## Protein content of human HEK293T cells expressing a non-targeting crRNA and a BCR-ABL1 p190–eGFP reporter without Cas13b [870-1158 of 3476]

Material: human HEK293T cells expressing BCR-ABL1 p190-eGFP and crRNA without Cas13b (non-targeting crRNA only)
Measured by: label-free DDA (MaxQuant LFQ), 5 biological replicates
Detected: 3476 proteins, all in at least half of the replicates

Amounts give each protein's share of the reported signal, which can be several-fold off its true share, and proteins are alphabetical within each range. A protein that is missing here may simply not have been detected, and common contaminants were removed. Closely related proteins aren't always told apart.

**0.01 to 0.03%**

AASDHPPT
ABCF1
ABRACL
ACADM
ACIN1
ACOT13
ACOT7
ACTL6A
ACTN1
ADSS2
AK1
AK4
AKR7A2
ALDH5A1
AMOT
AP1B1
ARCN1
ARF5
ARL8B
ARPC2
ARPC4
ARPC5
ATL3
ATP5ME
ATXN10
BLMH
BLVRA
BUB3
BYSL
CALM3/CALM2/CALM1
CBX1
CBX5
CCAR2
CCDC124
CDK2
CDK4
CENPV
CFL2
CHCHD2/CHCHD2P9
CHD4
CHERP
CHRAC1
CHUK
CIAPIN1
CIRBP
CISD2
CKAP4
CMPK1
CNN3
COPG1
COPS3
COPS6
COPS7B
CORO1B
CORO1C
COTL1
COX15
CPSF7
CSNK2B
CSTF2
CTNNB1
CTTN
CUL3
CUL4B
CYP51A1
DBN1
DCAF1
DCTN2
DDX10
DDX50
DFFA
DIAPH1
DTYMK
DYNC1LI1
EBNA1BP2
ECH1
EHD1/EHD3
EIF4G2
ELOC
EMC1
EMD
ENOPH1
EPB41L2
EXOSC7
FLNA
FUBP3
FXR1
G3BP2
GATD3
GCN1
GGCT
GLOD4
GLS
GLUL
GNL3
GNPNAT1
GRB2
GRPEL1
GSR
GSS
GSTM2
GTF2F2
GTPBP4
H1-0
HCFC1
HDAC2
HK1
HK2
HMGN5
HMOX2
HSD17B12
HUWE1
IGF2BP3
IK
IPO7
IPO8
IQGAP1
ISYNA1
ITPA
KCTD12
KDELR1
KIF23
LAMP2
LAMTOR3
LARP1
LMAN1
LMAN2
LMNA
LONP1
LRRC40
LRRC47
LSM6
LYPLA1
MACROH2A2
MANF
MAPK1
MAZ
MCM3
ME2
METAP1
METAP2
MKI67
MPI
MPST
MRPS34
MTA2
MTDH
MTERF3
MYH14
NAA15
NARS1
NAT10
NCSTN
NDC80
NDUFA5
NDUFA6
NDUFA8
NDUFA9
NDUFS2
NDUFS3
NIP7
NOC2L
NUCKS1
P3H1
PACSIN2
PDCD6IP
PDPR
PFKL
PFKM
PGAM5
PHF5A
PHPT1
PIGT
PIN1
PISD
PNN
POLD1
POLE3
PPA2
PPAT
PPIH
PPM1F
PPM1G
PPP1CB
PPP2R2A
PPP5C
PRKAR2A
PRPF40A
PRPSAP2
PSMC2
PSMD8
PSPC1
PTRH2
PWP1
PWP2
QARS1
RAB14
RAB1A
RAB2A
RALY
RBX1
RNH1
RNPEP
RPA3
RPF2
RPL7L1
RRM2
RRP12
SAE1
SAMHD1
SBDS
SCAMP3
SCP2
SDHC
SEC11A
SEC22B
SEC61B
SEH1L
SEPTIN11
SF3A2
SIGMAR1
SMARCA5
SMARCC1
SMC1A
SMC4
SMS
SNRPC
SNW1
SOD2
SRP54
SRPK1
SRPRA
SRSF11
SRSF5
SURF4
TBCB
TBCE
TBL3
TBRG4
TECR
TFAM
TFG
TFRC
THADA
THOC3
THRAP3
TIMM50
TIPRL
TK1
TMCO1
TMED7
TMED9
TMEM43
TNPO1
TOMM34
TOP2B
TPP1
TPR
TTLL12
TUBB6
TXNL1
TYMS
UBA2
UBE2E2/UBE2E3
UBE2K
UBE2Q1
UBXN1
UCK2
UFC1
UFM1
UMPS
UPF1
UQCR10
UQCRB
UQCRQ
UROD
UTP4
VAPA
VARS1
VAT1
VPS29
WDR36
WDR43
WDR75
XPO5
XPOT
YTHDF2
ZNF207
ZRANB2